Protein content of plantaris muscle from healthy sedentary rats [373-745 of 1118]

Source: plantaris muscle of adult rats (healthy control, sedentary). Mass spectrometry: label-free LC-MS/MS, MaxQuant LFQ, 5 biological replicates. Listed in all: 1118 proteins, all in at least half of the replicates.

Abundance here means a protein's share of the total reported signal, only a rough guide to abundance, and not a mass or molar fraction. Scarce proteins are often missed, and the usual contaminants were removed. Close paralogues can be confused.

373. Gsta3 – Glutathione S-transferase alpha-3 | 56 ppm
374. Pgls – 6-phosphogluconolactonase | 56 ppm
375. Timm13 – Mitochondrial import inner membrane translocase subunit Tim13 | 55 ppm
376. Rps5 – Small ribosomal subunit protein uS7 | 54 ppm
377. Gsn – Gelsolin | 54 ppm
378. Fbln5 – Fibulin-5 | 54 ppm
379. Cops2 – COP9 signalosome complex subunit 2 | 53 ppm
380. Ppp2ca – Serine/threonine-protein phosphatase 2A catalytic subunit alpha isoform | 53 ppm
381. P20767 – Ig lambda-2 chain C region | 53 ppm
382. Grhpr – Glyoxylate reductase/hydroxypyruvate reductase | 53 ppm
383. Anxa2 – Annexin A2 | 52 ppm
384. Hrc – Histidine rich calcium binding protein | 52 ppm
385. Sgca – Sarcoglycan, alpha | 51 ppm
386. Ipo5 – Importin 5 | 51 ppm
387. Smpx – Small muscular protein | 51 ppm
388. Pbxip1 – Pre-B-cell leukemia transcription factor-interacting protein 1 | 51 ppm
389. Eif4b – Eukaryotic translation initiation factor 4B | 51 ppm
390. Ndufa2 – NADH dehydrogenase [ubiquinone] 1 alpha subcomplex subunit 2 | 50 ppm
391. Aifm1 – Apoptosis-inducing factor 1, mitochondrial | 50 ppm
392. Lamb1 – Laminin subunit beta-1 | 50 ppm
393. Ywhah – 14-3-3 protein eta | 50 ppm
394. Bcat2 – Branched-chain-amino-acid aminotransferase, mitochondrial | 49 ppm
395. Asph – Asph protein | 49 ppm
396. Cacna1s – Voltage-dependent L-type calcium channel subunit alpha-1S | 49 ppm
397. Gdi1 – Rab GDP dissociation inhibitor alpha | 49 ppm
398. Pmfbp1 – Polyamine-modulated factor 1-binding protein 1 | 49 ppm
399. Samm50 – Sorting and assembly machinery component 50 homolog | 48 ppm
400. Ndufb4 – NADH dehydrogenase [ubiquinone] 1 beta subcomplex subunit 4 | 48 ppm
401. Cyc1 – Cytochrome c-1 | 48 ppm
402. Banf1 – Barrier-to-autointegration factor | 48 ppm
403. Ube2d2/Ube2d3 – Ubiquitin-conjugating enzyme E2 D2 | 46 ppm
404. Prdx3 – Thioredoxin-dependent peroxide reductase, mitochondrial | 46 ppm
405. Rnh1 – Ribonuclease inhibitor | 46 ppm
406. Gars1 – Glycine--tRNA ligase | 46 ppm
407. Ppp1r3a – Protein phosphatase 1, regulatory subunit 3A | 46 ppm
408. Sypl2 – Mitsugumin29 | 45 ppm
409. Tuba1b – Tubulin alpha-1B chain | 45 ppm
410. Akr1a1 – Aldo-keto reductase family 1 member A1 | 45 ppm
411. Cacybp – Calcyclin-binding protein | 45 ppm
412. Ndufb11 – NADH dehydrogenase [ubiquinone] 1 beta subcomplex subunit 11, mitochondrial | 44 ppm
413. Vapb – Vesicle-associated membrane protein-associated protein B | 44 ppm
414. Kpnb1 – Importin subunit beta-1 | 43 ppm
415. Cct2 – T-complex protein 1 subunit beta | 43 ppm
416. Wdr1 – WD repeat-containing protein 1 | 43 ppm
417. Gpd2 – Glycerol-3-phosphate dehydrogenase, mitochondrial | 42 ppm
418. Rpl23a – Large ribosomal subunit protein uL23 | 42 ppm
419. Ndufb5 – NADH dehydrogenase [ubiquinone] 1 beta subcomplex subunit 5, mitochondrial | 42 ppm
420. Mypn – Myopalladin | 42 ppm
421. Arhgdia – Rho GDP-dissociation inhibitor 1 | 42 ppm
422. Psmd2 – 26S proteasome non-ATPase regulatory subunit 2 | 42 ppm
423. Capns1 – Calpain small subunit 1 | 42 ppm
424. Nampt – Nicotinamide phosphoribosyltransferase | 41 ppm
425. Kera – Keratocan | 41 ppm
426. Psmd6 – 26S proteasome non-ATPase regulatory subunit 6 | 41 ppm
427. Pdhx – Ac1164 | 41 ppm
428. Bsg – Basigin | 41 ppm
429. Dnm1l – Dynamin-1-like protein | 41 ppm
430. Phb2 – Prohibitin-2 | 40 ppm
431. Ndufa11 – NADH dehydrogenase [ubiquinone] 1 alpha subcomplex subunit 11 | 40 ppm
432. LOC685580 | 40 ppm
433. Apod – Apolipoprotein D | 39 ppm, seen in 4 of 5
434. Gbe1 – 1,4-alpha-glucan branching enzyme | 39 ppm
435. H2ac18 – Histone H2A type 2-A | 39 ppm
436. Idh1 – Isocitrate dehydrogenase [NADP] cytoplasmic | 39 ppm
437. Mdp1 – Magnesium-dependent phosphatase 1 | 39 ppm
438. Lonp1 – Lon protease homolog, mitochondrial | 39 ppm
439. Casq2 – Calsequestrin-2 | 38 ppm
440. Nid1 – Nidogen 1 | 38 ppm
441. Mpi – Mannose-6-phosphate isomerase | 38 ppm
442. Sptbn1 – Spectrin beta chain | 38 ppm
443. Jph1 – Junctophilin | 38 ppm
444. Nsfl1c – NSFL1 cofactor p47 | 38 ppm
445. Cfl1 – Cofilin-1 | 37 ppm
446. Cdc42 – Cell division control protein 42 homolog | 37 ppm
447. Ahcy – Adenosylhomocysteinase | 37 ppm
448. Tuba8 – Tubulin alpha-8 chain | 36 ppm
449. Dync1h1 – Cytoplasmic dynein 1 heavy chain 1 | 36 ppm
450. LOC681825 | 36 ppm
451. Rps12 – Small ribosomal subunit protein eS12 | 36 ppm
452. Cmya5 – Cardiomyopathy-associated protein 5 | 36 ppm
453. Tst – Thiosulfate sulfurtransferase | 36 ppm
454. Sptb – Spectrin beta chain | 36 ppm
455. Ndufa12 – NADH dehydrogenase [ubiquinone] 1 alpha subcomplex subunit 12 | 35 ppm
456. Dnpep – Aspartyl aminopeptidase | 35 ppm
457. Cdh13 – Cadherin-13 | 35 ppm
458. Cmbl – Carboxymethylenebutenolidase homolog | 35 ppm
459. Rars1 – Arginine--tRNA ligase, cytoplasmic | 35 ppm
460. Dhrs7c – Dehydrogenase/reductase SDR family member 7C | 34 ppm
461. C3 – Complement C3 | 34 ppm, seen in 4 of 5
462. Stip1 – Stress-induced-phosphoprotein 1 | 34 ppm
463. Pdlim1 – PDZ and LIM domain protein 1 | 34 ppm
464. Xdh – Xanthine dehydrogenase/oxidase | 34 ppm
465. Capn1 – Calpain-1 catalytic subunit | 34 ppm
466. Ube2v2 – Ubiquitin-conjugating enzyme E2 variant 2 | 33 ppm
467. Myh8 | 33 ppm, seen in 4 of 5
468. Psmc3 – 26S proteasome regulatory subunit 6A | 33 ppm
469. Rpl4 – Large ribosomal subunit protein uL4 | 33 ppm
470. Ndufb7 – NADH dehydrogenase [ubiquinone] 1 beta subcomplex subunit 7 | 33 ppm
471. Ppp1cb – Serine/threonine-protein phosphatase PP1-beta catalytic subunit | 33 ppm
472. Tagln2 – Transgelin-2 | 33 ppm
473. Fhl3 – Four and a half LIM domains 3 | 33 ppm
474. Eif4h – Eukaryotic translation initiation factor 4H | 33 ppm
475. Ran/Rasl2-9 – GTP-binding nuclear protein Ran | 32 ppm
476. Ndufa3 | 32 ppm
477. Tpt1 – Translationally-controlled tumor protein | 32 ppm
478. Tln2 – Talin 2 | 32 ppm
479. Gsto1 – Glutathione S-transferase omega-1 | 32 ppm
480. Tubb5 – Tubulin beta-5 chain | 31 ppm
481. Axin1 – Axin-1 | 31 ppm
482. Hsdl2 – Hydroxysteroid dehydrogenase-like protein 2 | 31 ppm
483. Camk2b – Calcium/calmodulin-dependent protein kinase type II subunit beta | 31 ppm
484. Aldh5a1 – Succinate-semialdehyde dehydrogenase, mitochondrial | 31 ppm
485. Mylk – Myosin light chain kinase, smooth muscle | 31 ppm
486. Rpsa – Small ribosomal subunit protein uS2 | 31 ppm
487. Mcpt1 – Mast cell protease 1 | 31 ppm
488. Rps3a – Small ribosomal subunit protein eS1 | 30 ppm
489. Tppp3 – Tubulin polymerization-promoting protein family member 3 | 30 ppm
490. Apoo – MICOS complex subunit | 30 ppm
491. Mbp – Myelin basic protein | 30 ppm
492. Coq3 – Ubiquinone biosynthesis O-methyltransferase, mitochondrial | 30 ppm
493. Lum – Lumican | 30 ppm
494. Rpl6 – Large ribosomal subunit protein eL6 | 30 ppm
495. D3ZEK8 | 30 ppm
496. Ddx3 – RNA helicase | 29 ppm
497. Coro6 – Coronin-6 | 29 ppm, seen in 4 of 5
498. Syncrip – Heterogeneous nuclear ribonucleoprotein Q | 29 ppm
499. Uqcrq – Cytochrome b-c1 complex subunit 8 | 29 ppm
500. Rtn4 – Reticulon-4 | 29 ppm
501. Ube2n – Ubiquitin-conjugating enzyme E2 N | 29 ppm
502. Ptgr2 – Prostaglandin reductase 2 | 29 ppm
503. Rps7 – Small ribosomal subunit protein eS7 | 29 ppm
504. Fxr1 – RNA-binding protein FXR1 | 28 ppm
505. Rab11b/Rab11a – Ras-related protein Rab-11B | 28 ppm
506. Acp1 – Low molecular weight phosphotyrosine protein phosphatase | 28 ppm
507. Pgam1 – Phosphoglycerate mutase 1 | 28 ppm
508. Hbb-b1 – Globin a1 | 28 ppm
509. Vapa – Vesicle-associated membrane protein-associated protein A | 28 ppm
510. Igh-1a – Ig gamma-2B chain C region | 27 ppm
511. Eif1 – Eukaryotic translation initiation factor 1 | 27 ppm
512. Rps18 – Small ribosomal subunit protein uS13 | 27 ppm
513. Glul – Glutamine synthetase | 27 ppm
514. Sptan1 – Spectrin alpha chain, non-erythrocytic 1 | 27 ppm
515. Cct3 – T-complex protein 1 subunit gamma | 27 ppm
516. Tmod1 – Tropomodulin-1 | 27 ppm
517. Eif4a1 – RNA helicase | 27 ppm, seen in 4 of 5
518. C9 – Complement component C9 | 27 ppm
519. Pccb – Propionyl-CoA carboxylase beta chain, mitochondrial | 26 ppm
520. Tom1 – Target of myb1 homolog (Chicken) | 26 ppm
521. Cltc – Clathrin heavy chain 1 | 26 ppm
522. Psma1 – Proteasome subunit alpha type-1 | 26 ppm
523. Gda – Guanine deaminase | 25 ppm
524. Cndp2 – Cytosolic non-specific dipeptidase | 25 ppm
525. Rilpl1 – RILP-like protein 1 | 25 ppm
526. Gcsh – Glycine cleavage system H protein, mitochondrial | 25 ppm
527. Ech1 – Delta(3,5)-Delta(2,4)-dienoyl-CoA isomerase, mitochondrial | 25 ppm
528. Lmnb1 – Lamin-B1 | 25 ppm
529. Mt-atp8 – ATP synthase F(0) complex subunit 8 | 25 ppm
530. Rps17 – Small ribosomal subunit protein eS17 | 25 ppm
531. Nutf2 – Nuclear transport factor 2 | 25 ppm
532. Inpp1 | 25 ppm
533. Cct8 – T-complex protein 1 subunit theta | 25 ppm
534. Eci2 – Enoyl-CoA delta isomerase 2 | 25 ppm
535. Dnah2 | 25 ppm
536. Mapk14 – Mitogen-activated protein kinase 14 | 25 ppm
537. Flna | 25 ppm
538. Mccc2 – Methylcrotonoyl-CoA carboxylase beta chain, mitochondrial | 25 ppm
539. Rtcb – RNA-splicing ligase RtcB homolog | 25 ppm
540. Cp – Ceruloplasmin | 24 ppm
541. Bag3 | 24 ppm
542. Msn – Moesin | 24 ppm
543. Hnrnpk – Heterogeneous nuclear ribonucleoprotein K | 24 ppm
544. Serpinb6 | 24 ppm
545. Vars1 – Valine--tRNA ligase | 24 ppm
546. Rps2 – Small ribosomal subunit protein uS5 | 24 ppm
547. Psmc2 – 26S proteasome regulatory subunit 7 | 23 ppm
548. Rpl13 – Large ribosomal subunit protein eL13 | 23 ppm
549. Pank4 – 4'-phosphopantetheine phosphatase | 23 ppm
550. Dusp3 | 23 ppm
551. Lrpprc – Leucine-rich PPR motif-containing protein, mitochondrial | 23 ppm
552. Mtch2 – Mitochondrial carrier homolog 2 | 23 ppm, seen in 4 of 5
553. Pdpr – Pyruvate dehydrogenase phosphatase regulatory subunit, mitochondrial | 23 ppm
554. Tmem38a – Trimeric intracellular cation channel type A | 23 ppm
555. Nap1l4 – Nucleosome assembly protein 1-like 4 | 23 ppm
556. Cyb5r1 – NADH-cytochrome b5 reductase 1 | 23 ppm
557. Atp1b1 – Sodium/potassium-transporting ATPase subunit beta-1 | 23 ppm
558. Mrps36 | 23 ppm, seen in 4 of 5
559. Clic4 – Chloride intracellular channel protein 4 | 23 ppm
560. Sun2 – Sad1 and UNC84 domain containing 2 | 23 ppm
561. Tcp1 – T-complex protein 1 subunit alpha | 23 ppm
562. Selenbp1 – Methanethiol oxidase | 23 ppm
563. Xirp1 – Xin actin-binding repeat containing 1 | 23 ppm
564. Eprs1 – Bifunctional glutamate/proline--tRNA ligase | 22 ppm
565. Anp32a – Acidic leucine-rich nuclear phosphoprotein 32 family member A | 22 ppm
566. Ndufa6 – NADH dehydrogenase [ubiquinone] 1 alpha subcomplex subunit 6 | 22 ppm
567. Aco1 – Cytoplasmic aconitate hydratase | 22 ppm
568. Myh11 – Myosin-11 | 22 ppm
569. Bpgm – Phosphoglycerate mutase | 22 ppm
570. Myl6 – Myosin light polypeptide 6 | 22 ppm, seen in 4 of 5
571. Anxa4 – Annexin A4 | 22 ppm
572. Prkar1a – cAMP-dependent protein kinase type I-alpha regulatory subunit | 22 ppm
573. Smtnl1 – Smoothelin-like 1 | 22 ppm
574. Rps8 – Small ribosomal subunit protein eS8 | 22 ppm
575. Prx – Periaxin | 22 ppm
576. Map2k6 – mitogen-activated protein kinase kinase | 22 ppm
577. Ywhaz – 14-3-3 protein zeta/delta | 21 ppm
578. Oplah – 5-oxoprolinase | 21 ppm
579. Dpysl2 – Dihydropyrimidinase-related protein 2 | 21 ppm
580. Opa1 – Dynamin-like GTPase OPA1, mitochondrial | 21 ppm
581. Psmb7 – Proteasome subunit beta type-7 | 21 ppm
582. Cul5 – Cullin-5 | 21 ppm
583. Ckb – Creatine kinase B-type | 21 ppm
584. Serpinf1 – Serine (Or cysteine) peptidase inhibitor, clade F, member 1 | 21 ppm
585. Bckdhb – 2-oxoisovalerate dehydrogenase subunit beta, mitochondrial | 21 ppm
586. Cct5 – T-complex protein 1 subunit epsilon | 21 ppm
587. Calr – Calreticulin | 21 ppm
588. Psmc6 – 26S proteasome regulatory subunit 10B | 21 ppm
589. Nit2 – Omega-amidase NIT2 | 20 ppm
590. Ddx1 – ATP-dependent RNA helicase DDX1 | 20 ppm
591. Gnb2 – Guanine nucleotide-binding protein G(I)/G(S)/G(T) subunit beta-2 | 20 ppm
592. Ecpas – Ecm29 proteasome adaptor and scaffold | 20 ppm
593. Atp1a1 – Sodium/potassium-transporting ATPase subunit alpha-1 | 20 ppm
594. Tln1 – Talin 1 | 20 ppm
595. Cnbp – CCHC-type zinc finger nucleic acid binding protein | 20 ppm
596. Ddx19b | 20 ppm
597. Ndufb6 | 20 ppm
598. Acad9 – Complex I assembly factor ACAD9, mitochondrial | 20 ppm
599. Nid2 – Nidogen-2 | 20 ppm
600. Gfm1 – Elongation factor G, mitochondrial | 20 ppm
601. Slc25a5 – ADP/ATP translocase 2 | 20 ppm
602. Ndufb3l1 – NADH dehydrogenase [ubiquinone] 1 beta subcomplex subunit 3 | 20 ppm
603. Mthfd1 – C-1-tetrahydrofolate synthase, cytoplasmic | 20 ppm
604. Cbr1 – Carbonyl reductase [NADPH] 1 | 20 ppm
605. S100a4 – Protein S100-A4 | 19 ppm
606. Rap1b – Ras-related protein Rap-1b | 19 ppm
607. Cnpy2 – Canopy FGF signaling regulator 2 | 19 ppm
608. Rpl27a – Large ribosomal subunit protein uL15 | 19 ppm
609. Rpl18 – Large ribosomal subunit protein eL18 | 19 ppm
610. Ube2v1 – Ubiquitin conjugating enzyme E2 V1 | 19 ppm
611. Prkaa2/Prkaa1 – 5'-AMP-activated protein kinase catalytic subunit alpha-2 | 19 ppm, seen in 4 of 5
612. Blmh – Bleomycin hydrolase | 19 ppm
613. Ehd1 – EH domain-containing protein 1 | 19 ppm
614. Aspn | 19 ppm, seen in 4 of 5
615. Lrrc20 – Leucine rich repeat containing 20 | 19 ppm
616. A1m – Alpha-1-macroglobulin | 19 ppm
617. Slc25a20 – Mitochondrial carnitine/acylcarnitine carrier protein | 19 ppm
618. Qdpr – Dihydropteridine reductase | 19 ppm
619. Flt1 – Vascular endothelial growth factor receptor 1 | 19 ppm
620. Atp5mk – ATP synthase F(0) complex subunit k, mitochondrial | 19 ppm
621. Map2k3 – mitogen-activated protein kinase kinase | 18 ppm
622. Ncl – Nucleolin | 18 ppm
623. Plxnc1 – Plexin-C1 | 18 ppm
624. Hnrnpa2b1 – Heterogeneous nuclear ribonucleoproteins A2/B1 | 18 ppm
625. Sptbn2 – Spectrin beta chain, non-erythrocytic 2 | 18 ppm
626. Pabpc1 – Polyadenylate-binding protein 1 | 18 ppm
627. Cmpk1 – UMP-CMP kinase | 18 ppm
628. Actc1/Acta2/Actg2 – Actin, alpha cardiac muscle 1 | 18 ppm
629. M0R6D4 | 18 ppm
630. Rps6 – Small ribosomal subunit protein eS6 | 18 ppm
631. Ak2 – Adenylate kinase 2, mitochondrial | 18 ppm
632. Rabggta – Geranylgeranyl transferase type-2 subunit alpha | 18 ppm
633. Alyref – Aly/REF export factor | 18 ppm
634. Serpinh1 – Serpin H1 | 18 ppm
635. Cops3 – COP9 signalosome complex subunit 3 | 18 ppm
636. Luzp1 – Leucine zipper protein 1 | 18 ppm
637. Aars1 – Alanine--tRNA ligase, cytoplasmic | 17 ppm
638. Rac1 – Ras-related C3 botulinum toxin substrate 1 | 17 ppm
639. Zyx – Zyxin | 17 ppm, seen in 4 of 5
640. Rps21 – Small ribosomal subunit protein eS21 | 17 ppm
641. Ybx3 – Y-box-binding protein 3 | 17 ppm
642. Serpina3n – Serine protease inhibitor A3N | 17 ppm
643. Tnnt2 – Troponin T, cardiac muscle | 17 ppm, seen in 4 of 5
644. Rplp2 – Large ribosomal subunit protein P2 | 17 ppm
645. Dmd | 17 ppm
646. Thbs4 – Thrombospondin-4 | 17 ppm
647. Bzw2 – eIF5-mimic protein 1 | 17 ppm
648. Naxe – NAD(P)H-hydrate epimerase | 16 ppm
649. Kng1l1 – T-kininogen 2 | 16 ppm
650. Cavin4 – Caveolae-associated protein 4 | 16 ppm
651. Decr1 – 2,4-dienoyl-CoA reductase [(3E)-enoyl-CoA-producing], mitochondrial | 16 ppm
652. Txnl1 – Thioredoxin-like protein 1 | 16 ppm, seen in 4 of 5
653. Fga – Fibrinogen alpha chain | 16 ppm
654. Hyou1 – Hypoxia up-regulated protein 1 | 16 ppm
655. Pepd – Xaa-Pro dipeptidase | 16 ppm
656. Rps19 – Small ribosomal subunit protein eS19 | 16 ppm
657. Acyp1 – Acylphosphatase | 16 ppm
658. Pgd – 6-phosphogluconate dehydrogenase, decarboxylating | 16 ppm
659. Dbt – Dihydrolipoamide acetyltransferase component of pyruvate dehydrogenase complex | 16 ppm
660. Unc45b – Protein unc-45 homolog B | 16 ppm
661. Lmod3 – Leiomodin-3 | 16 ppm
662. Nol3 – Nucleolar protein 3 | 16 ppm
663. Dusp29 – Dual specificity phosphatase 29 | 16 ppm
664. Xpnpep1 – Xaa-Pro aminopeptidase 1 | 16 ppm
665. Rps9 – Small ribosomal subunit protein uS4 | 16 ppm, seen in 4 of 5
666. Camk2d – Calcium/calmodulin-dependent protein kinase type II subunit delta | 15 ppm
667. Rplp0 – Large ribosomal subunit protein uL10 | 15 ppm
668. Anxa3 – Annexin A3 | 15 ppm
669. Itih3 – Inter-alpha-trypsin inhibitor heavy chain H3 | 15 ppm, seen in 3 of 5
670. Acad8 – Acyl-CoA dehydrogenase family, member 8 | 15 ppm
671. Pdcd6ip – Programmed cell death 6-interacting protein | 15 ppm
672. Eif3c – Eukaryotic translation initiation factor 3 subunit C | 15 ppm
673. Glrx3 – Glutaredoxin-3 | 15 ppm
674. Pfn2 – Profilin-2 | 15 ppm
675. Sar1b – Small COPII coat GTPase SAR1B | 15 ppm
676. Pdia6 – Protein disulfide-isomerase A6 | 15 ppm
677. Ptpa – Serine/threonine-protein phosphatase 2A activator | 15 ppm
678. Ppp5c – Serine/threonine-protein phosphatase 5 | 15 ppm
679. Fbxo6 – F-box only protein 6 | 15 ppm
680. Trim54 – Tripartite motif-containing protein 54 | 14 ppm
681. Aldh4a1 – Delta-1-pyrroline-5-carboxylate dehydrogenase, mitochondrial | 14 ppm
682. Jsrp1 – Junctional sarcoplasmic reticulum protein 1 | 14 ppm
683. Get3 – ATPase Get3 | 14 ppm, seen in 3 of 5
684. Eef1a1 – Elongation factor 1-alpha 1 | 14 ppm, seen in 4 of 5
685. Uggt1 – UDP-glucose:glycoprotein glucosyltransferase 1 | 14 ppm
686. Usp14 – Ubiquitin carboxyl-terminal hydrolase | 14 ppm
687. Mapk12 – Mitogen-activated protein kinase 12 | 14 ppm
688. Txnrd1 – Thioredoxin reductase 1, cytoplasmic | 14 ppm
689. Gnb1 – Guanine nucleotide-binding protein G(I)/G(S)/G(T) subunit beta-1 | 14 ppm
690. Mlf1 – Myeloid leukemia factor 1 | 14 ppm
691. Apoa1 – Apolipoprotein A-I | 14 ppm
692. Aldh1a1/Aldh1a7 – Aldehyde dehydrogenase 1A1 | 14 ppm
693. Rhoa – Transforming protein RhoA | 14 ppm
694. Cilp2 – Cartilage intermediate layer protein 2 | 14 ppm
695. Stbd1 – Starch-binding domain-containing protein 1 | 14 ppm
696. Rpl11 – Large ribosomal subunit protein uL5 | 14 ppm
697. Nit1 – Deaminated glutathione amidase | 14 ppm
698. Mvp – Major vault protein | 14 ppm
699. Psmb2 – Proteasome subunit beta type-2 | 14 ppm
700. Pdcd5 – Programmed cell death protein 5 | 14 ppm
701. Sdr39u1 – Short chain dehydrogenase/reductase family 39U, member 1 | 13 ppm
702. Rlc-a/Myl12b – Myosin regulatory light chain RLC-A | 13 ppm
703. Me3 – Malic enzyme | 13 ppm
704. Dnaja4 – DnaJ (Hsp40) homolog, subfamily A, member 4 | 13 ppm
705. Npm1 – Nucleophosmin | 13 ppm
706. Ctsd – Cathepsin D | 13 ppm
707. Cse1l – Exportin-2 | 13 ppm
708. Lta4h – Leukotriene A-4 hydrolase | 13 ppm
709. Ppid – Peptidyl-prolyl cis-trans isomerase D | 13 ppm
710. Wars1 – Tryptophan--tRNA ligase, cytoplasmic | 13 ppm
711. Ube2m | 13 ppm
712. Dnaja3 – DnaJ heat shock protein family (Hsp40) member A3 | 13 ppm
713. Kars1 – Lysine--tRNA ligase | 13 ppm, seen in 4 of 5
714. Hnrnph1 – Heterogeneous nuclear ribonucleoprotein H | 13 ppm
715. Ptpn11 – Tyrosine-protein phosphatase non-receptor type 11 | 13 ppm, seen in 4 of 5
716. Mtx2 – Metaxin 2 | 13 ppm
717. Farsb – Phenylalanine--tRNA ligase beta subunit | 13 ppm
718. Hnrnpl – Heterogeneous nuclear ribonucleoprotein L | 13 ppm
719. Sntb1 – Beta-1-syntrophin | 12 ppm
720. Lypla1 – Acyl-protein thioesterase 1 | 12 ppm
721. Mccc1 – Methylcrotonoyl-CoA carboxylase subunit alpha, mitochondrial | 12 ppm
722. Psmc4 – 26S proteasome regulatory subunit 6B | 12 ppm
723. Adh5 – Alcohol dehydrogenase class-3 | 12 ppm
724. Tgm2 – Protein-glutamine gamma-glutamyltransferase 2 | 12 ppm
725. Pdk2 – [Pyruvate dehydrogenase (acetyl-transferring)] kinase isozyme 2, mitochondrial | 12 ppm
726. Sars1 – Serine--tRNA ligase, cytoplasmic | 12 ppm
727. Sorbs1 – Sorbin and SH3 domain containing 1 | 12 ppm
728. Rps4x – Small ribosomal subunit protein eS4 | 12 ppm
729. Cops4 – COP9 signalosome complex subunit 4 | 12 ppm
730. Impdh2 – Inosine-5'-monophosphate dehydrogenase 2 | 12 ppm
731. Gpx4 – Phospholipid hydroperoxide glutathione peroxidase | 12 ppm
732. Map4 – Microtubule-associated protein 4 | 12 ppm
733. Cav1 – Caveolin-1 | 12 ppm, seen in 4 of 5
734. Acsl3 – Fatty acid CoA ligase Acsl3 | 12 ppm
735. Cpped1 – Serine/threonine-protein phosphatase CPPED1 | 12 ppm
736. Anxa1 – Annexin A1 | 12 ppm
737. Ubac1 – Ubiquitin-associated domain-containing protein 1 | 12 ppm, seen in 4 of 5
738. Kyat1 – Kynurenine--oxoglutarate transaminase 1 | 12 ppm
739. Acy1a/Acy1b – Aminoacylase-1A | 12 ppm
740. Mapk1 – Mitogen-activated protein kinase 1 | 12 ppm
741. Psmb6 – Proteasome subunit beta type-6 | 12 ppm
742. F1M8C9 | 12 ppm
743. Phospho1 – Phosphoethanolamine/phosphocholine phosphatase 1 | 12 ppm
744. Hibch – 3-hydroxyisobutyryl-CoA hydrolase, mitochondrial | 12 ppm
745. Fhod1 | 11 ppm